**Copper resistance protein B (pcoB) in Pseudomonas aeruginosa**

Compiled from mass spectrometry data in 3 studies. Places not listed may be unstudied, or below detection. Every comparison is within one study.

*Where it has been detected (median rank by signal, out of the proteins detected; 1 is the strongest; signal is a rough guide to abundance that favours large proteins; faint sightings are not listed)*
• cultured cells (Pseudomonas aeruginosa with Pseudomonas phage WCHPA-P1); rank 650 of 3400 (1 study)

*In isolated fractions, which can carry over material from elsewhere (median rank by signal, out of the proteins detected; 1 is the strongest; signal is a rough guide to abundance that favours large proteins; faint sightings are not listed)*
• cultured cells, membranes; rank 17 of 430 (1 study)
• cultured cells, extracellular vesicles; rank 46 of 1200 (1 study)

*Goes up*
• Pseudomonas aeruginosa UCBPP-PA14 cells in MOPS minimal medium; nutrient-replete growth vs 48 h nitrogen starvation: 4.9× (n=4)